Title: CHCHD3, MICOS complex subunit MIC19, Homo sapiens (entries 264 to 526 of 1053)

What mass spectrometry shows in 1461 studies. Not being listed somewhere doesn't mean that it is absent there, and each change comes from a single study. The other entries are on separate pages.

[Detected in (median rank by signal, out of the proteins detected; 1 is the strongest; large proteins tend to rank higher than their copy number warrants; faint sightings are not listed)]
- ascending colon; rank 560 of 2300 (1 study)
- induced hepatocytes; rank 900 of 5900 (1 study)
- primary hepatocytes; rank 860 of 5400 (2 studies, 660 to 1100)
- H9 embryonic stem cells; rank 800 of 4600 (1 study)
- 1BR3-hTERT cells; rank 1000 of 7400 (1 study)
- 1321N1 cells; rank 1200 of 11000 (1 study)
- nasal epithelium ALI culture (Homo sapiens with Severe acute respiratory syndrome coronavirus 2); rank 780 of 4300 (1 study)
- iPSC-derived podocytes; rank 690 of 3400 (1 study)
- gingival epithelial cells; rank 400 of 1100 (1 study)
- PEO1 cells; rank 940 of 6300 (1 study)
- A549-hACE2 cells; rank 970 of 6700 (1 study)
- melanoma; rank 1000 of 7300 (3 studies, 710 to 3900)
- prostate; rank 810 of 4700 (2 studies, 800 to 820)
- MIA PaCa-2 cells; rank 850 of 5100 (13 studies, middle half 810 to 1000)
- SaOS-2 cells; rank 880 of 5400 (2 studies, 350 to 1400)
- CD4+ T cells; rank 860 of 5200 (4 studies, 320 to 1700)
- HL-60 cells; rank 810 of 4600 (6 studies, 300 to 1200)
- nasal epithelium ALI culture; rank 780 of 4300 (1 study)
- epithelium overlying fibroblastic foci; rank 600 of 2500 (1 study)
- peripheral blood leukemia cells; rank 900 of 5600 (3 studies, 830 to 940)
- granulosa cells; rank 760 of 4000 (4 studies, 550 to 1300)
- hematopoietic stem cells; rank 710 of 3500 (1 study)
- SK-N-BE(2) cells (Homo sapiens with Human alphaherpesvirus 3); rank 900 of 5600 (1 study)
- Calu-3 cells; rank 1000 of 7400 (2 studies, 590 to 1500)
- pancreatic duct-like organoids; rank 870 of 5200 (2 studies, 730 to 1000)
- pancreatic tumor epithelium; rank 680 of 3200 (1 study)
- induced regulatory T cells; rank 720 of 3500 (1 study)
- kidney; rank 660 of 3000 (9 studies, middle half 480 to 880)
- chronic lymphocytic leukemia cells; rank 750 of 3800 (3 studies, 540 to 900)
- T cells; rank 740 of 3700 (7 studies, 440 to 1200)
- BT40 cells; rank 830 of 4600 (1 study)
- testis; rank 760 of 3900 (2 studies, 620 to 910)
- bone marrow; rank 760 of 3800 (2 studies, 570 to 960)
- SW48 cells; rank 720 of 3400 (1 study)
- intervertebral disc (Homo sapiens with Mycobacterium tuberculosis); rank 460 of 1400 (1 study)
- thyroid gland; rank 780 of 4000 (3 studies, 550 to 790)
- HEL cells; rank 920 of 5500 (1 study)
- THP-1 macrophages; rank 790 of 4000 (10 studies, middle half 680 to 1500)
- small airway; rank 640 of 2600 (1 study)
- astrocytes; rank 790 of 4000 (3 studies, 540 to 880)
- HEK293 cells; rank 930 of 5500 (51 studies, middle half 680 to 1200)
- hCMEC/D3 cells; rank 930 of 5500 (2 studies, 820 to 1000)
- SeAx cells; rank 740 of 3500 (1 study)
- T24 cells; rank 960 of 5700 (3 studies, 910 to 1000)
- bladder cancer cell lines; rank 880 of 4900 (1 study)
- synovial membrane; rank 1100 of 7000 (1 study)
- brain organoids (Homo sapiens with Oropouche virus); rank 920 of 5200 (1 study)
- colon; rank 840 of 4300 (9 studies, middle half 540 to 1000)
- T-REx-293 cells; rank 1100 of 7100 (2 studies, 680 to 1500)
- coronary artery smooth muscle cells; rank 770 of 3600 (2 studies, 690 to 860)
- HFFF2 cells (Homo sapiens with Human betaherpesvirus 5); rank 1100 of 6800 (1 study)
- platelets; rank 760 of 3500 (5 studies, 740 to 1700)
- prostate cancer cells; rank 870 of 4500 (4 studies, 530 to 930)
- ileal surface epithelium; rank 420 of 1100 (1 study)
- lung tumor; rank 900 of 4700 (5 studies, 510 to 2200)
- peripheral blood AML blasts; rank 970 of 5500 (1 study)
- fibroblasts (Homo sapiens with Human betaherpesvirus 5); rank 1100 of 6900 (1 study)
- Panc-1 cells; rank 1000 of 5900 (6 studies, 750 to 2000)
- exocrine pancreas parenchyma; rank 650 of 2500 (1 study)
- midbrain organoids; rank 870 of 4400 (2 studies, 400 to 1300)
- intestine; rank 610 of 2200 (1 study)
- intracellular in epithelial cells (Pseudomonas aeruginosa with Homo sapiens); rank 860 of 4200 (1 study)
- neuroblastoma cells; rank 820 of 3800 (1 study)
- podocytes; rank 710 of 2900 (1 study)
- Jurkat cells; rank 1000 of 5900 (18 studies, middle half 740 to 1200)
- dermal lymphatic endothelial cells; rank 910 of 4600 (1 study)
- breast tumor; rank 760 of 3200 (9 studies, middle half 640 to 810)
- 1411H cells; rank 610 of 2100 (1 study)
- cardiac microtissue; rank 770 of 3300 (1 study)
- H1299 cells; rank 1100 of 7300 (3 studies, 470 to 1300)
- SW1463 cells; rank 1200 of 8600 (1 study)
- H1688 cells; rank 620 of 2200 (1 study)
- pluripotent stem cells; rank 1000 of 5600 (1 study)
- NT2-D1 cells; rank 940 of 4800 (1 study)
- LS174T cells; rank 930 of 4700 (2 studies, 870 to 980)
- mammary xenograft tumor (Homo sapiens with Mus musculus); rank 1200 of 8100 (1 study)
- SUM159PT cells; rank 1000 of 5500 (5 studies, 690 to 2100)
- HepG2 cells; rank 1000 of 6000 (20 studies, middle half 860 to 1300)
- HEK293T cells (Homo sapiens with Human immunodeficiency virus 1); rank 400 of 880 (1 study)
- IMR-90 cells; rank 1200 of 7500 (1 study)
- duodenum; rank 500 of 1300 (2 studies, 360 to 630)
- DLD-1 cells; rank 840 of 3800 (9 studies, middle half 760 to 1000)
- cerebral organoids; rank 1000 of 5400 (7 studies, 590 to 1400)
- SK-OV-3 cells; rank 800 of 3400 (6 studies, 380 to 1700)
- RKO cells; rank 990 of 5200 (9 studies, middle half 880 to 1200)
- H4 neuroglioma cells; rank 810 of 3500 (1 study)
- iPSC-derived macrophages; rank 930 of 4500 (4 studies, 520 to 1400)
- rectal cancer; rank 870 of 4000 (1 study)
- MDA-MB-436 cells; rank 560 of 1600 (1 study)
- NB1 cells; rank 1300 of 8300 (2 studies, 960 to 1600)
- brain; rank 950 of 4700 (5 studies, 720 to 1600)
- JHOC-5 cells; rank 1200 of 6900 (2 studies, 720 to 1600)
- THP-1 cells (Homo sapiens with Mycobacterium marinum); rank 770 of 3100 (1 study)
- A-498 cells; rank 1000 of 5300 (2 studies, 950 to 1100)
- PC-3 and PC-3M cells; rank 720 of 2600 (1 study)
- telencephalic organoids; rank 1100 of 5900 (1 study)
- occipital artery; rank 910 of 4200 (1 study)
- ovarian tumor; rank 1200 of 7300 (3 studies, 760 to 1300)
- ileum; rank 830 of 3500 (1 study)
- Caco-2 cells (Homo sapiens with Severe acute respiratory syndrome coronavirus 2); rank 1000 of 5100 (4 studies, 840 to 1100)
- subcutaneous adipose tissue; rank 880 of 3900 (3 studies, 770 to 1900)
- MDA-MB-468 cells; rank 1000 of 5400 (4 studies, 520 to 1200)
- BT-20 cells; rank 1100 of 6000 (2 studies, 570 to 1600)
- SK-MEL-239 cells; rank 960 of 4700 (1 study)
- AsPC-1 cells; rank 890 of 4000 (3 studies, 530 to 2500)
- U251 cells; rank 1000 of 5400 (3 studies, 730 to 1100)
- HEK293T cells; rank 1000 of 5300 (46 studies, middle half 900 to 1200)
- keratinocytes; rank 900 of 4100 (6 studies, 720 to 1100)
- HAP1 cells; rank 1200 of 7000 (12 studies, middle half 970 to 1400)
- breast; rank 1100 of 5900 (3 studies, 930 to 1800)
- KURAMOCHI cells; rank 1000 of 5100 (1 study)
- prostate tumor orthograft (Homo sapiens with Mus musculus); rank 770 of 3000 (1 study)
- naive B cells; rank 820 of 3300 (2 studies, 600 to 1000)
- cerebellar cortex; rank 550 of 1500 (1 study)
- KYSE-270 cells; rank 1300 of 8300 (1 study)
- retina; rank 910 of 4100 (2 studies, 820 to 1000)
- iPSC-derived astrocytes; rank 1200 of 6800 (4 studies, 870 to 2200)
- LNCaP-abl cells; rank 620 of 1900 (1 study)
- HT-1080 cells; rank 1000 of 5000 (5 studies, 570 to 1700)
- teratoma; rank 840 of 3400 (1 study)
- MDA-MB-231 cells; rank 930 of 4200 (37 studies, middle half 620 to 1100)
- hTERT RPE-1 cells; rank 1200 of 7100 (3 studies, 530 to 1400)
- glioblastoma; rank 840 of 3400 (8 studies, middle half 760 to 1000)
- HCT116 cells; rank 1100 of 5300 (33 studies, middle half 740 to 1400)
- monocytes; rank 780 of 2900 (4 studies, 630 to 1500)
- DKFZ-BT66 cells; rank 1100 of 5700 (1 study)
- Huh7 xenograft tumor (Homo sapiens with Mus musculus); rank 970 of 4400 (1 study)
- H1944 cells; rank 750 of 2700 (1 study)
- VL-17A cells; rank 1100 of 6100 (1 study)
- activated CD4+ T cells; rank 860 of 3400 (1 study)
- testicular peritubular cells; rank 740 of 2600 (2 studies)
- differentiated SH-SY5Y cells; rank 540 of 1300 (1 study)
- MCF-7 cells; rank 1000 of 4600 (30 studies, middle half 800 to 1300)
- RCC4 cells; rank 1200 of 6300 (1 study)
- B cells; rank 800 of 2900 (3 studies, 520 to 1000)
- colorectal cancer organoids; rank 1000 of 4600 (4 studies, 340 to 1500)
- A549 cells (Homo sapiens with Severe acute respiratory syndrome coronavirus 2); rank 950 of 4100 (4 studies, 300 to 1400)
- colon organoids; rank 860 of 3300 (3 studies, 620 to 1600)
- H441 cells; rank 1300 of 7600 (3 studies, 270 to 2000)
- MCF7-TR cells; rank 530 of 1300 (1 study)
- memory T cells; rank 1100 of 5500 (1 study)
- colon cancer cells; rank 1200 of 6100 (1 study)
- mesenchymal stem cells; rank 1000 of 4800 (4 studies, 360 to 1400)
- synovial fibroblasts; rank 960 of 4100 (2 studies, 670 to 1200)
- B-ALL cells; rank 640 of 1800 (1 study)
- MEL202 R625G-DEG cells; rank 1300 of 7900 (1 study)
- CD34+ bone marrow cells; rank 960 of 4100 (1 study)
- iPSC-derived myoblasts; rank 1100 of 5700 (1 study)
- honeycomb cyst airway; rank 900 of 3500 (1 study)
- naive T cells; rank 1100 of 5400 (1 study)
- ovarian clear cell carcinoma cells; rank 1200 of 6100 (1 study)
- induced pluripotent stem cells; rank 1300 of 7000 (20 studies, middle half 950 to 1700)
- HEK293T cells (Homo sapiens with Human immunodeficiency virus 2); rank 430 of 810 (1 study)
- ACHN cells; rank 890 of 3400 (1 study)
- motor cortex; rank 840 of 3000 (1 study)
- red blood cells; rank 360 of 550 (1 study)
- glioblastoma stem cells; rank 830 of 2900 (2 studies, 650 to 1000)
- CD4+CCR6+ T cells; rank 1100 of 5000 (1 study)
- head and neck squamous cell carcinoma tumor; rank 1500 of 9200 (1 study)
- HD-MB03 cells; rank 1000 of 4300 (2 studies, 800 to 1200)
- stem cell-derived cerebral organoids; rank 1100 of 5600 (1 study)
- gingival fibroblasts (Homo sapiens with Human alphaherpesvirus 1); rank 1100 of 5200 (1 study)
- 22Rv1 cells; rank 1100 of 5100 (9 studies, middle half 580 to 1300)
- bone marrow mesenchymal stromal cells; rank 1100 of 4800 (2 studies, 760 to 1400)
- 293T cells; rank 1100 of 5400 (2 studies, 1000 to 1200)
- proximal colon; rank 600 of 1600 (1 study)
- terminal ileum; rank 600 of 1500 (1 study)
- RERF-LC-KJ cells; rank 880 of 3300 (1 study)
- HSB-2 cells; rank 890 of 3300 (1 study)
- 143B cells; rank 1000 of 4500 (1 study)
- high-grade glioma; rank 910 of 3500 (2 studies, 860 to 960)
- liver metastasis; rank 1300 of 7000 (1 study)
- iPSC-derived midbrain progenitor cells; rank 1300 of 6700 (1 study)
- gastric tumor tissue; rank 600 of 1500 (1 study)
- HaCaT cells; rank 970 of 3900 (7 studies, 180 to 1300)
- macrophages; rank 930 of 3600 (2 studies, 820 to 1000)
- WI-38 cells; rank 780 of 2500 (1 study)
- brainstem organoids; rank 850 of 3000 (1 study)
- PNT1A cells; rank 1100 of 5300 (1 study)
- VCaP cells; rank 1200 of 6300 (2 studies, 1100 to 1400)
- HEK293T cells (Homo sapiens with Severe acute respiratory syndrome coronavirus 2); rank 1100 of 5200 (1 study)
- LPS141 cells; rank 1300 of 6600 (1 study)
- KGN cells; rank 1000 of 4100 (3 studies, 920 to 1300)
- monocyte-derived macrophages; rank 1000 of 4300 (9 studies, middle half 820 to 1200)
- CD8+ T cells; rank 720 of 2100 (3 studies, 500 to 1100)
- distal colon; rank 620 of 1600 (1 study)
- medulloblastoma tumor; rank 1400 of 8300 (1 study)
- dermal fibroblasts; rank 1200 of 5300 (10 studies, middle half 940 to 1900)
- RD cells (Homo sapiens with Enterovirus A71); rank 800 of 2600 (1 study)
- skeletal muscle organoids; rank 480 of 920 (1 study)
- bone marrow leukemic blasts; rank 730 of 2200 (1 study)
- iPSC-derived skeletal muscle cells; rank 540 of 1200 (1 study)
- hepatocytes; rank 940 of 3500 (7 studies, 640 to 1200)
- EA.hy926 cells; rank 1400 of 7900 (2 studies, 1200 to 1600)
- induced neurons; rank 1200 of 5900 (5 studies, 690 to 2000)
- pleura; rank 1200 of 5500 (1 study)
- LN-18 cells; rank 760 of 2300 (1 study)
- HUVEC; rank 1300 of 6300 (6 studies, 680 to 2500)
- KG-1a cells; rank 1200 of 6000 (1 study)
- thyroid; rank 700 of 1900 (3 studies, 510 to 1000)
- HepaRG cells; rank 750 of 2200 (3 studies, 590 to 800)
- exocrine pancreas; rank 1200 of 5800 (2 studies, 1100 to 1300)
- ARPE-19 cells; rank 1300 of 6600 (2 studies, 950 to 1700)
- pancreatic β-like cell spheroids; rank 780 of 2400 (1 study)
- Huh7 cells (Homo sapiens with Poliovirus); rank 680 of 1800 (1 study)
- nasal mucosa; rank 1000 of 4000 (1 study)
- NCI-H1650 cells; rank 940 of 3300 (1 study)
- bronchoalveolar lavage fluid; rank 1100 of 4600 (1 study)
- monocyte-derived dendritic cells; rank 750 of 2100 (1 study)
- RPE1 cells; rank 900 of 3000 (5 studies, 670 to 1700)
- meibomian gland carcinoma cells; rank 1000 of 3800 (1 study)
- OVSAHO cells; rank 1200 of 5000 (1 study)
- colon mucosa; rank 1000 of 3700 (4 studies, 690 to 1200)
- MOLM-13 cells; rank 1300 of 5800 (3 studies, 650 to 1600)
- hepatocyte spheroids; rank 930 of 3200 (3 studies, 710 to 990)
- Panc 10.05 cells; rank 1200 of 5500 (1 study)
- NCI-H292 cells; rank 1300 of 6000 (1 study)
- sensorimotor cortex; rank 940 of 3200 (1 study)
- cancer cell lines; rank 1400 of 6900 (2 studies, 1100 to 1700)
- white matter; rank 930 of 3100 (4 studies, 740 to 1700)
- HFFF2 cells; rank 1400 of 6700 (1 study)
- glioblastoma tumor; rank 940 of 3100 (1 study)
- SUP-T1 cells; rank 870 of 2700 (2 studies, 730 to 1000)
- NT2 cells; rank 1300 of 6100 (2 studies, 1100 to 1500)
- lung airway cells; rank 650 of 1500 (1 study)
- OCI-Ly1 cells; rank 1500 of 7900 (1 study)
- A1847 cells; rank 1100 of 4400 (1 study)
- Ramos cells; rank 1100 of 4500 (5 studies, 420 to 2100)
- PEER cells; rank 980 of 3400 (1 study)
- lung; rank 960 of 3200 (10 studies, middle half 780 to 1100)
- DKFZ-BT40 cells; rank 1300 of 5600 (1 study)
- pancreatic islets; rank 1200 of 4700 (3 studies, 790 to 1500)
- Calu-3 cells (Homo sapiens with Severe acute respiratory syndrome coronavirus 2); rank 1500 of 7400 (3 studies, 800 to 2200)
- umbilical cord blood; rank 800 of 2200 (1 study)
- endometrial organoids; rank 560 of 1100 (1 study)
- mitral valve; rank 930 of 3000 (1 study)
- SUIT-2 cells; rank 820 of 2300 (2 studies, 800 to 850)
- Caki-2 cells; rank 980 of 3300 (1 study)
- HFFF-TERT fibroblasts (Homo sapiens with Human betaherpesvirus 5); rank 1400 of 7000 (2 studies, 1300 to 1600)
- hESC-derived organoids; rank 1500 of 7200 (1 study)
- HGEK-16 gingival keratinocytes (Homo sapiens with Aggregatibacter actinomycetemcomitans); rank 990 of 3300 (1 study)
- kidney endothelial cells; rank 1600 of 8500 (1 study)
- liver; rank 1200 of 4700 (20 studies, middle half 1000 to 1300)
- SET-2 cells; rank 1300 of 5900 (1 study)
- A549 cells (Homo sapiens with Influenza B virus); rank 1300 of 5300 (1 study)
- JeKo-1 cells; rank 1300 of 5500 (1 study)
- middle temporal gyrus; rank 990 of 3200 (1 study)
- THP-1 cells (Homo sapiens with Semliki Forest virus); rank 1200 of 4900 (1 study)
- lung microvascular endothelial cells; rank 1200 of 4600 (1 study)
- CaOV3 cells; rank 1200 of 5000 (1 study)
- KBM-7 cells; rank 1500 of 7500 (1 study)
- myoblasts (Homo sapiens with Zika virus); rank 1000 of 3300 (1 study)
- P12-ICHIKAWA cells; rank 1000 of 3300 (1 study)
- aortic valve; rank 1100 of 3800 (1 study)
- ReN-derived astrocytes; rank 840 of 2300 (1 study)
- Huh1 cells; rank 1300 of 5900 (2 studies, 1000 to 1600)
- DAOY cells; rank 1400 of 5900 (2 studies, 380 to 2300)
- iPSC-derived midbrain dopaminergic neurons; rank 1400 of 6800 (2 studies, 960 to 1900)
- QBI-293 cells; rank 1500 of 7000 (1 study)
- NLF cells; rank 1100 of 3600 (1 study)
- NCI-H2030 cells; rank 1300 of 5600 (2 studies, 1100 to 1500)
- bone marrow stromal stem cells; rank 1100 of 3700 (1 study)
- maternal-fetal contact region; rank 610 of 1200 (1 study)